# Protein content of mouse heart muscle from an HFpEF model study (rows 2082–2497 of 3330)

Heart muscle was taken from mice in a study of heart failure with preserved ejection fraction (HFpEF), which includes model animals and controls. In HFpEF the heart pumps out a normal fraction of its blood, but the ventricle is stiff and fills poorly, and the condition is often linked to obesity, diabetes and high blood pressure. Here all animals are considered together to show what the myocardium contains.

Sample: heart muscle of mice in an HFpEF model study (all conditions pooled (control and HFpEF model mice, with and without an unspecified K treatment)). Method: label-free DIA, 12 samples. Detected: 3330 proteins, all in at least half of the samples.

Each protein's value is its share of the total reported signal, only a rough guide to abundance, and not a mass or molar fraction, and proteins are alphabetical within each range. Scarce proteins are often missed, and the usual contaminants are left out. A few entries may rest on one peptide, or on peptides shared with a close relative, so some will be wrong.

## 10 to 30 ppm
- Atp6v1a V-type proton ATPase catalytic subunit A
- Clpb Mitochondrial disaggregase
- Cox16 Cytochrome c oxidase assembly protein COX16 homolog, mitochondrial
- Ctsz Cathepsin Z
- Dcaf8 DDB1- and CUL4-associated factor 8
- Efnb3 Ephrin-B3
- Endod1 Endonuclease domain-containing 1 protein
- Epdr1 Mammalian ependymin-related protein 1
- F9 Coagulation factor IX
- Fbln1 Fibulin-1
- H2-K1 H-2 class I histocompatibility antigen, K-B alpha chain
- Iars1 Isoleucine--tRNA ligase, cytoplasmic
- Igkv14-111 Immunoglobulin kappa variable 14-126
- Mrps14 Small ribosomal subunit protein uS14m
- Nlrx1 NLR family member X1
- Nploc4 Nuclear protein localization protein 4 homolog
- Nudt12 NAD-capped RNA hydrolase NUDT12
- Nudt4 Diphosphoinositol polyphosphate phosphohydrolase 2
- Ogn Mimecan
- Pdcd6 Programmed cell death protein 6
- Pex14 Peroxisomal membrane protein PEX14
- Ptbp1 Polypyrimidine tract-binding protein 1
- Ptrhd1 Putative peptidyl-tRNA hydrolase PTRHD1
- Rabggta Geranylgeranyl transferase type-2 subunit alpha
- Septin4 Septin-4
- Ubxn6 UBX domain-containing protein 6

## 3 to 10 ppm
- Aars2 Alanine--tRNA ligase, mitochondrial
- Abcd3 ATP-binding cassette sub-family D member 3
- Abraxas2 BRISC complex subunit Abraxas 2
- Acox3 Peroxisomal acyl-coenzyme A oxidase 3
- Actr1b Beta-centractin
- Add3 Gamma-adducin
- Ado 2-aminoethanethiol dioxygenase
- Aga N(4)-(beta-N-acetylglucosaminyl)-L-asparaginase
- Agps Alkyldihydroxyacetonephosphate synthase, peroxisomal
- AI182371 Expressed sequence AI182371
- Alas1 5-aminolevulinate synthase, non-specific, mitochondrial
- Alkbh7 Alpha-ketoglutarate-dependent dioxygenase alkB homolog 7, mitochondrial
- Amfr E3 ubiquitin-protein ligase AMFR
- Anpep Aminopeptidase N
- Antxr2 Anthrax toxin receptor 2
- Ap2m1 AP-2 complex subunit mu
- Api5 Apoptosis inhibitor 5
- Arf3/Arf1/Arf2 ADP-ribosylation factor 3
- Arfip1 Arfaptin-1
- Arhgap1 Rho GTPase-activating protein 1
- Arhgef7 Rho guanine nucleotide exchange factor 7
- Art1 GPI-linked NAD(P)(+)--arginine ADP-ribosyltransferase 1
- Asah1 Acid ceramidase
- Ate1 Arginyl-tRNA--protein transferase 1
- Atp6v0a1 V-type proton ATPase 116 kDa subunit a 1
- Atpaf2 ATP synthase mitochondrial F1 complex assembly factor 2
- Bad Bcl2-associated agonist of cell death
- Bcap31 B-cell receptor-associated protein 31
- Bicd2 Protein bicaudal D homolog 2
- Borcs6 BLOC-1-related complex subunit 6
- Btnl9 Butyrophilin-like protein 9
- C4bpa C4b-binding protein
- C6 Complement component C6
- C8a Complement component C8 alpha chain
- C8b Complement component C8 beta chain
- C8g Complement component C8 gamma chain
- Camk2g Calcium/calmodulin-dependent protein kinase type II subunit gamma
- Cand1 Cullin-associated NEDD8-dissociated protein 1
- Caskin2 Caskin-2
- Ccdc124 Coiled-coil domain-containing protein 124
- Ccdc127 Coiled-coil domain-containing protein 127
- Ccdc141 Coiled-coil domain-containing protein 141
- Ccdc43 Coiled-coil domain-containing protein 43
- Ccdc51 Mitochondrial potassium channel
- Ccdc9 Coiled-coil domain-containing protein 9
- Ccser2 Serine-rich coiled-coil domain-containing protein 2
- Cd44 CD44 antigen
- Cdc42ep1 Cdc42 effector protein 1
- Chmp1a Charged multivesicular body protein 1a
- Chmp6 Charged multivesicular body protein 6
- Ciao1 Probable cytosolic iron-sulfur protein assembly protein CIAO1
- Ciao3 Cytosolic iron-sulfur assembly component 3
- Cirbp Cold-inducible RNA-binding protein
- Clcc1 Chloride channel CLIC-like protein 1
- Clec3b Tetranectin
- Cnn3 Calponin-3
- Cnst Consortin
- Cog4 Conserved oligomeric Golgi complex subunit 4
- Col6a3 Collagen, type VI, alpha 3
- Comtd1 Catechol O-methyltransferase domain-containing protein 1
- Cops5 COP9 signalosome complex subunit 5
- Cops6 COP9 signalosome complex subunit 6
- Cops7a COP9 signalosome complex subunit 7a
- Coro1a Coronin-1A
- Coro1c Coronin-1C
- Cox14 Cytochrome c oxidase assembly protein COX14
- Cox6a1 Cytochrome c oxidase subunit 6A1, mitochondrial
- Cpne3 Copine-3
- Cpsf1 Cleavage and polyadenylation specificity factor subunit 1
- Cpsf7 Cleavage and polyadenylation specificity factor subunit 7
- Creb1 Cyclic AMP-responsive element-binding protein 1
- Creld1 Protein disulfide isomerase Creld1
- Csde1 Cold shock domain-containing protein E1
- Csnk2b Casein kinase II subunit beta
- Ctbp1 C-terminal-binding protein 1
- Ctsh Pro-cathepsin H
- Cul4a Cullin-4A
- Cyb5r1 NADH-cytochrome b5 reductase 1
- Dab2 Disabled homolog 2
- Dars2 Aspartate--tRNA ligase, mitochondrial
- Dcaf6 DDB1- and CUL4-associated factor 6
- Dcps m7GpppX diphosphatase
- Dhps Deoxyhypusine synthase
- Dhrs7 Dehydrogenase/reductase SDR family member 7
- Dhrs7b Dehydrogenase/reductase SDR family member 7B
- Dip2b Disco-interacting protein 2 homolog B
- Dip2c Disco interacting protein 2 homolog C
- Dkc1 H/ACA ribonucleoprotein complex subunit DKC1
- Dmtn Dematin
- Dnaja1 DnaJ homolog subfamily A member 1
- Dnajb11 DnaJ homolog subfamily B member 11
- Dnajc1 DnaJ homolog subfamily C member 1
- Dnm2 Dynamin-2
- Dusp28 Dual specificity phosphatase 28
- Ears2 Nondiscriminating glutamyl-tRNA synthetase EARS2, mitochondrial
- Ecm1 Extracellular matrix protein 1
- Eef1akmt1 EEF1A lysine methyltransferase 1
- Efr3a Protein EFR3 homolog A
- Eif1ax Eukaryotic translation initiation factor 1A, X-chromosomal
- Eif3b Eukaryotic translation initiation factor 3 subunit B
- Eif3f Eukaryotic translation initiation factor 3 subunit F
- Eif5b Eukaryotic translation initiation factor 5B
- Emc2 ER membrane protein complex subunit 2
- Emc3 ER membrane protein complex subunit 3
- Enah Protein enabled homolog
- Epb41l2 Band 4.1-like protein 2
- Esyt2 Extended synaptotagmin-2
- F12 Coagulation factor XII
- Fadd FAS-associated death domain protein
- Faf1 FAS-associated factor 1
- Fam114a2 Protein FAM114A2
- FAM120A Constitutive coactivator of PPAR-gamma-like protein 1
- Fam177a1 Protein FAM177A1
- Fam98a Protein FAM98A
- Fbn1 Fibrillin-1
- Fbxo30 F-box only protein 30
- Fdxr NADPH:adrenodoxin oxidoreductase, mitochondrial
- Fermt2 Fermitin family homolog 2
- Fhl3 Four and a half LIM domains protein 3
- Fkbp10 Peptidyl-prolyl cis-trans isomerase FKBP10
- Fkbp8 Peptidyl-prolyl cis-trans isomerase FKBP8
- Flad1 FAD synthase
- Fn3k Fructosamine-3-kinase
- Ftl1 Ferritin light chain 1
- G3bp2 Ras GTPase-activating protein-binding protein 2
- Gbp2 Guanylate-binding protein 2
- Gca Grancalcin
- Gcn1 Stalled ribosome sensor GCN1
- Glb1 Beta-galactosidase
- Gnao1 Guanine nucleotide-binding protein G(o) subunit alpha
- Gnaq Guanine nucleotide-binding protein G(q) subunit alpha
- Gng10 Guanine nucleotide-binding protein G(I)/G(S)/G(O) subunit gamma-10
- Gnl1 Guanine nucleotide-binding protein-like 1
- Golga2 Golgin subfamily A member 2
- Golga4 Golgin subfamily A member 4
- Gps1 COP9 signalosome complex subunit 1
- Grb14 Growth factor receptor-bound protein 14
- Gsk3a Glycogen synthase kinase-3 alpha
- Gstm4 Glutathione S-transferase Mu 4
- Gtf2i General transcription factor II-I
- Guf1 Translation factor Guf1, mitochondrial
- Hdgfl2 Hepatoma-derived growth factor-related protein 2
- Hnrnpf Heterogeneous nuclear ribonucleoprotein F
- Hnrnpul1 Heterogeneous nuclear ribonucleoprotein U-like protein 1
- Homer2 Homer protein homolog 2
- Homer3 Homer protein homolog 3
- Hpcal1 Hippocalcin-like protein 1
- Hs1bp3 HCLS1-binding protein 3
- Ifi35 Interferon-induced 35 kDa protein homolog
- Igfbp7 Insulin-like growth factor-binding protein 7
- Igkv3-3 Immunoglobulin kappa variable 3-3
- Igkv6-15 Immunoglobulin kappa variable 6-15
- Impdh2 Inosine-5'-monophosphate dehydrogenase 2
- Inmt Indolethylamine N-methyltransferase
- Insr Insulin receptor
- Irgm1 Immunity-related GTPase family M protein 1
- Itgav Integrin alpha-V
- Itgb5 Integrin beta-5
- Itih1 Inter-alpha-trypsin inhibitor heavy chain H1
- Jam2 Junctional adhesion molecule B
- Khdrbs1 KH domain-containing, RNA-binding, signal transduction-associated protein 1
- Kif13a Kinesin-like protein KIF13A
- Klc1 Kinesin light chain 1
- Klc4 Kinesin light chain 4
- Klhl40 Kelch-like protein 40
- Kpna6/Kpna1 Importin subunit alpha-7
- Lars1 Leucine--tRNA ligase, cytoplasmic
- Lbh Protein LBH
- Lhpp Phospholysine phosphohistidine inorganic pyrophosphate phosphatase
- Lipt1 Lipoyl amidotransferase LIPT1, mitochondrial
- Lmnb2 Lamin-B2
- Lrrc20 Leucine-rich repeat-containing protein 20
- Lsm12 Protein LSM12
- Lsm6 U6 snRNA-associated Sm-like protein LSm6
- Lsm8 U6 snRNA-associated Sm-like protein LSm8
- Lsmem1 Leucine-rich single-pass membrane protein 1
- Luc7l2 Putative RNA-binding protein Luc7-like 2
- Malsu1 Mitochondrial assembly of ribosomal large subunit protein 1
- Map2k2 Dual specificity mitogen-activated protein kinase kinase 2
- Mars1 Methionine--tRNA ligase, cytoplasmic
- Mars2 Methionine--tRNA ligase, mitochondrial
- Mbd2 Methyl-CpG-binding domain protein 2
- Mcrip1 Mapk-regulated corepressor-interacting protein 1
- Mcrip2 MAPK regulated corepressor interacting protein 2
- Mindy1 Ubiquitin carboxyl-terminal hydrolase MINDY-1
- Minpp1 Multiple inositol polyphosphate phosphatase 1
- Mipep Mitochondrial intermediate peptidase
- Mrpl10 Large ribosomal subunit protein uL10m
- Mrpl14 Large ribosomal subunit protein uL14m
- Mrpl18 Large ribosomal subunit protein uL18m
- Mrpl2 Large ribosomal subunit protein uL2m
- Mrps35 Small ribosomal subunit protein mS35
- Mt1 Metallothionein-1
- Mtif3 Translation initiation factor IF-3, mitochondrial
- Mtrf1l Peptide chain release factor 1-like, mitochondrial
- Mtus1 Microtubule-associated tumor suppressor 1 homolog
- Mup14 Major urinary protein 12
- Myef2 Myelin expression factor 2
- Myg1 MYG1 exonuclease
- Myh10 Myosin-10
- Myh13 Myosin, heavy polypeptide 13, skeletal muscle
- Myl9 Myosin regulatory light polypeptide 9
- Naalad2 N-acetylated-alpha-linked acidic dipeptidase 2
- Nae1 NEDD8-activating enzyme E1 regulatory subunit
- Napg Gamma-soluble NSF attachment protein
- Ncstn Nicastrin
- Ndrg4 Protein NDRG4
- Ndufaf5 Arginine-hydroxylase NDUFAF5, mitochondrial
- Neb Nebulin
- Nfia Nuclear factor 1 A-type
- Nherf1 Na(+)/H(+) exchange regulatory cofactor NHE-RF1
- Nln Neurolysin, mitochondrial
- Nmral1 NmrA-like family domain-containing protein 1
- Nppa Natriuretic peptides A
- Nrp1 Neuropilin-1
- Nt5c 5'(3')-deoxyribonucleotidase, cytosolic type
- Nudcd2 NudC domain-containing protein 2
- Nudt6 Nucleoside diphosphate-linked moiety X motif 6
- Numa1 Nuclear mitotic apparatus protein 1
- Nup214 Nuclear pore complex protein Nup214
- Nup62 Nuclear pore glycoprotein p62
- Nup93 Nuclear pore complex protein Nup93
- Obsl1 Obscurin-like protein 1
- Oma1 Metalloendopeptidase OMA1, mitochondrial
- Osbpl8 Oxysterol-binding protein-related protein 8
- Ostf1 Osteoclast-stimulating factor 1
- Otud4 OTU domain-containing protein 4
- P4ha1 Prolyl 4-hydroxylase subunit alpha-1
- Pabpc1 Polyadenylate-binding protein 1
- Pak2 Serine/threonine-protein kinase PAK 2
- Pals2 Protein PALS2
- Papln Papilin
- Parva Alpha-parvin
- Pbdc1 Protein PBDC1
- Pck2 Phosphoenolpyruvate carboxykinase [GTP], mitochondrial
- Pde1c Dual specificity calcium/calmodulin-dependent 3',5'-cyclic nucleotide phosphodiesterase 1C
- Pde3a cGMP-inhibited 3',5'-cyclic phosphodiesterase 3A
- Pde6d Retinal rod rhodopsin-sensitive cGMP 3',5'-cyclic phosphodiesterase subunit delta
- Pdpr Pyruvate dehydrogenase phosphatase regulatory subunit, mitochondrial
- Pfkfb2 6-phosphofructo-2-kinase/fructose-2,6-bisphosphatase 2
- Pfkl ATP-dependent 6-phosphofructokinase, liver type
- Phf5a PHD finger-like domain-containing protein 5A
- Phykpl 5-phosphohydroxy-L-lysine phospho-lyase
- Pigbos1 MCG1034862
- Pin4 Peptidyl-prolyl cis-trans isomerase NIMA-interacting 4
- Pip4p1 Type 1 phosphatidylinositol 4,5-bisphosphate 4-phosphatase
- Pitpnc1 Cytoplasmic phosphatidylinositol transfer protein 1
- Pkn2 Serine/threonine-protein kinase N2
- Plbd1 Phospholipase B-like 1
- Pm20d1 N-fatty-acyl-amino acid synthase/hydrolase PM20D1
- Ppat Amidophosphoribosyltransferase
- Ppcdc Phosphopantothenoylcysteine decarboxylase
- Ppic Peptidyl-prolyl cis-trans isomerase C
- Ppip5k2 Inositol hexakisphosphate and diphosphoinositol-pentakisphosphate kinase 2
- Ppm1g Protein phosphatase 1G
- Ppp1cc Serine/threonine-protein phosphatase PP1-gamma catalytic subunit
- Ppp1r11 E3 ubiquitin-protein ligase PPP1R11
- Ppp1r3d Protein phosphatase 1 regulatory subunit
- Ppp2ca Serine/threonine-protein phosphatase 2A catalytic subunit alpha isoform
- Ppp2r3a 3222402P14Rik protein
- Ppp2r5e Serine/threonine-protein phosphatase 2A 56 kDa regulatory subunit epsilon isoform
- Prnp Major prion protein
- Prorsd1 Prolyl-tRNA synthetase associated domain-containing protein 1
- Prrc2c Protein PRRC2C
- Psmb10 Proteasome subunit beta type-10
- Psmd12 26S proteasome non-ATPase regulatory subunit 12
- Psmd13 26S proteasome non-ATPase regulatory subunit 13
- Psme3 Proteasome activator complex subunit 3
- Ptk2 Focal adhesion kinase 1
- Ptma Prothymosin alpha
- Ptpa Serine/threonine-protein phosphatase 2A activator
- Pura Transcriptional activator protein Pur-alpha
- Q5EBG8 Uncharacterized protein C1orf50 homolog
- Q91V76 Ester hydrolase C11orf54 homolog
- Qars1 Glutamine--tRNA ligase
- Qrsl1 Glutamyl-tRNA(Gln) amidotransferase subunit A, mitochondrial
- Rabggtb Geranylgeranyl transferase type-2 subunit beta
- Rangap1 Ran GTPase-activating protein 1
- Raph1 Ras association (RalGDS/AF-6) and pleckstrin homology domains 1
- Rbm25 RNA-binding protein 25
- Rbm8a RNA-binding protein 8A
- Rbp7 Retinoid-binding protein 7
- Rcn1 Reticulocalbin-1
- Rdh13 Retinol dehydrogenase 13
- Reep6 Receptor expression-enhancing protein 6
- Retn Resistin
- Rgcc Regulator of cell cycle RGCC
- Rilpl1 RILP-like protein 1
- Rmdn3 Regulator of microtubule dynamics protein 3
- Rnaset2a/Rnaset2b Ribonuclease T2-A
- Rnf123 E3 ubiquitin-protein ligase RNF123
- Rnpep Aminopeptidase B
- Rpa3 Replication protein A 14 kDa subunit
- Rpia Ribose-5-phosphate isomerase
- Rpl21 Large ribosomal subunit protein eL21
- Rpl28 Large ribosomal subunit protein eL28
- Rprd1b Regulation of nuclear pre-mRNA domain-containing protein 1B
- Rps11 Small ribosomal subunit protein uS17
- Rrad GTP-binding protein RAD
- Rras Ras-related protein R-Ras
- Rsu1 Ras suppressor protein 1
- RtcA RNA 3'-terminal phosphate cyclase
- Ruvbl1 RuvB-like 1
- S100a1 Protein S100-A1
- S100a8 Protein S100-A8
- Samd4a Protein Smaug homolog 1
- Sars2 Serine--tRNA ligase, mitochondrial
- Scamp1 Secretory carrier-associated membrane protein 1
- Sco2 Protein SCO2 homolog, mitochondrial
- Sec13 Protein SEC13 homolog
- Sec16a Protein transport protein Sec16A
- Sec24b Sec24 related gene family, member B (S. cerevisiae)
- Septin5 Septin-5
- Serpina3f Serine protease inhibitor A3F
- Serpind1 Heparin cofactor 2
- Serping1 Plasma protease C1 inhibitor
- Setd3 Actin-histidine N-methyltransferase
- Sf3a3 Splicing factor 3A subunit 3
- Sf3b1 Splicing factor 3B subunit 1
- Sf3b3 Splicing factor 3B subunit 3
- Sf3b4 Splicing factor 3B subunit 4
- Sfxn3 Sideroflexin-3
- Sh3gl1 Endophilin-A2
- Sirt2 NAD-dependent protein deacetylase sirtuin-2
- Slain2 SLAIN motif-containing protein 2
- Slc25a22 Mitochondrial glutamate carrier 1
- Slc25a34 Solute carrier family 25 member 34
- Slc29a1 Equilibrative nucleoside transporter 1
- Slc44a1 Choline transporter-like protein 1
- Smap1 Stromal membrane-associated protein 1
- Smarce1 SWI/SNF-related matrix-associated actin-dependent regulator of chromatin subfamily E member 1
- Smpd1 Sphingomyelin phosphodiesterase
- Smpd2 Sphingomyelin phosphodiesterase 2
- Smtn Smoothelin
- Snapin SNARE-associated protein Snapin
- Snrpa U1 small nuclear ribonucleoprotein A
- Snx5 Sorting nexin-5
- Sorbs3 Vinexin
- Sparc SPARC
- Sqstm1 Sequestosome-1
- Stam2 Signal transducing adapter molecule 2
- Stard7 StAR-related lipid transfer protein 7, mitochondrial
- Steap3 Metalloreductase STEAP3
- Steap4 Metalloreductase STEAP4
- Stk24 Serine/threonine-protein kinase 24
- Strap Serine-threonine kinase receptor-associated protein
- Stx6 Syntaxin-6
- Sun2 SUN domain-containing protein 2
- Tardbp TAR DNA-binding protein 43
- Tatdn1 Deoxyribonuclease TATDN1
- Tbc1d5 TBC1 domain family member 5
- Tfrc Transferrin receptor protein 1
- Tgoln1/Tgoln2 Trans-Golgi network integral membrane protein 1
- Thbd Thrombomodulin
- Thrap3 Thyroid hormone receptor-associated protein 3
- Thtpa Thiamine-triphosphatase
- Tmem109 Voltage-gated monoatomic cation channel TMEM109
- Tmem35a Novel acetylcholine receptor chaperone
- Tmod3 Tropomodulin-3
- Tomm40 Mitochondrial import receptor subunit TOM40 homolog
- Tpr Nucleoprotein TPR
- Trim63 E3 ubiquitin-protein ligase TRIM63
- Trip6 Thyroid receptor-interacting protein 6
- Trmu Mitochondrial tRNA-specific 2-thiouridylase 1
- Tsc22d4 TSC22 domain family protein 4
- Tsg101 Tumor susceptibility gene 101 protein
- Tubb2b Tubulin beta-2B chain
- U2surp U2 snRNP-associated SURP motif-containing protein
- Uba7 Ubiquitin-like modifier-activating enzyme 7
- Ubac2 Ubiquitin-associated domain-containing protein 2
- Ube2g1 Ubiquitin-conjugating enzyme E2 G1
- Ube2i SUMO-conjugating enzyme UBC9
- Ube3a Ubiquitin-protein ligase E3A
- Upf1 Regulator of nonsense transcripts 1
- Uqcc3 Ubiquinol-cytochrome-c reductase complex assembly factor 3
- Uros Uroporphyrinogen-III synthase
- Usp15 Ubiquitin carboxyl-terminal hydrolase 15
- Usp4 Ubiquitin carboxyl-terminal hydrolase 4
- Vars2 Valine--tRNA ligase, mitochondrial
- Vasp Vasodilator-stimulated phosphoprotein
- Vcam1 Vascular cell adhesion protein 1
- Vma22 Vacuolar ATPase assembly protein VMA22
- Wars2 Tryptophan--tRNA ligase, mitochondrial
- Wnk1 Serine/threonine-protein kinase WNK1
- Xpnpep3 Xaa-Pro aminopeptidase 3
- Yap1 Transcriptional coactivator YAP1
- Ykt6 Synaptobrevin homolog YKT6
- Ythdf3 YTH domain-containing family protein 3
- Zc3h15 Zinc finger CCCH domain-containing protein 15
- Zpr1 Zinc finger protein ZPR1